**STAB1 – Stabilin 1 in Sus scrofa**

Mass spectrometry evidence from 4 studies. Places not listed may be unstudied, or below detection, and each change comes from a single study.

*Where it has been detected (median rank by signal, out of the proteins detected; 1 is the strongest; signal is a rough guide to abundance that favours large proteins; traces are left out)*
  liver: rank 1700 of 5600 (1 study)
  airway leukocytes: rank 1600 of 2400 (1 study)
  lung: rank 3000 of 6100 (1 study)
  right atrium: rank 3300 of 5200 (1 study)